== ATP synthase gamma chain (atpG) in Yersinia pestis ==

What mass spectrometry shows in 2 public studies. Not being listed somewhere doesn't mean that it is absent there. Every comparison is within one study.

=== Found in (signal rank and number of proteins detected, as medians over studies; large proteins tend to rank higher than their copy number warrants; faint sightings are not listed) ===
• cultured cells  #69 of 1600 (1 study)
• flea proventriculus (Yersinia pestis with Xenopsylla cheopis)  #64 of 1300 (1 study)

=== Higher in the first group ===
• hdfR deletion vs wild type, grown at 37 °C — Yersinia pestis KIM10+ grown in LB broth at 37 °C to mid-exponential phase — 1.8× (n=5)